Title: ulaG (Probable L-ascorbate-6-phosphate lactonase UlaG), Escherichia coli

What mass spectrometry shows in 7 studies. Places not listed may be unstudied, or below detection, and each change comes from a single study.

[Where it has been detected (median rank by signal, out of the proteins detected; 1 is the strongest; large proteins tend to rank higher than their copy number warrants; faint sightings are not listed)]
biofilm — rank 1100 of 2300 (1 study)
cultured cells — rank 1300 of 2000 (3 studies, 860 to 1700)

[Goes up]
human serum vs RPMI medium, 2 h — Escherichia coli clinical strain MS14384 cells — 6.3-fold (n=6)
nitroxoline-resistant mutant M1 vs wild type — Escherichia coli ATCC 25922 grown to early stationary phase in Mueller-Hinton broth — 13-fold (n=4)
EPEC-1 TirAA infection (2 h) vs uninfected — human SNU-C5 colorectal cancer cells — 6.5-fold (n=2)

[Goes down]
aerobic vs anaerobic growth, wild type — uropathogenic Escherichia coli CFT073 cells grown in MOPS glucose minimal medium — 1.6-fold (n=3)
stationary phase (22 h) vs exponential phase (3 h) — Escherichia coli BLR(DE3) cells grown in Luria Bertani broth — 3.1-fold (n=5)